# Metabolites identified in blood plasma of healthy adult humans by untargeted LC-MS/MS

Blood plasma from healthy adults was profiled by untargeted reversed-phase (C18) liquid chromatography–tandem mass spectrometry in positive ion mode. Compounds were named by matching their fragmentation spectra against public spectral libraries. Such matching favours molecules that ionize well and are well represented in libraries, so many abundant plasma metabolites are not captured.

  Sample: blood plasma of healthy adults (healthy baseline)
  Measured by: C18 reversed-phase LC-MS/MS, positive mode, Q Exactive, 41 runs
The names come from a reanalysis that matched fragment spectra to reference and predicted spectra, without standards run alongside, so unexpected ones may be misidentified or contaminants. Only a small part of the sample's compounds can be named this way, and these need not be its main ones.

  Kynurenine	seen in 34 of 41 runs
  Arginine	seen in 30 of 41 runs
  Indolelactic acid	seen in 28 of 41 runs
  Methionine	seen in 26 of 41 runs
  Cortisol	seen in 25 of 41 runs
  Glycoursodeoxycholic acid	seen in 18 of 41 runs
  Hypaphorine	seen in 18 of 41 runs
  Histidine	seen in 17 of 41 runs
  Phenylacetylglutamine	seen in 14 of 41 runs
  Phenylalanyl-tryptophan	seen in 10 of 41 runs
  Pantothenic acid	seen in 8 of 41 runs
  CAR 2:0	seen in 6 of 41 runs
  Glycocholic acid	seen in 4 of 41 runs
  Phenylacetylcarnitine	seen in 3 of 41 runs
  Theobromine	seen in 3 of 41 runs
  Uric acid	seen in 3 of 41 runs

Alongside amino acids and tryptophan metabolites such as kynurenine and indolelactic acid, the list holds glycine-conjugated bile acids, cortisol and acetylcarnitine (CAR 2:0). Several compounds come from food or gut microbes rather than human metabolism alone: theobromine from cocoa (and from caffeine breakdown), hypaphorine from legumes, and phenylacetylglutamine, which the liver forms from a bacterial product of phenylalanine. Their detection depends on what each person recently ate.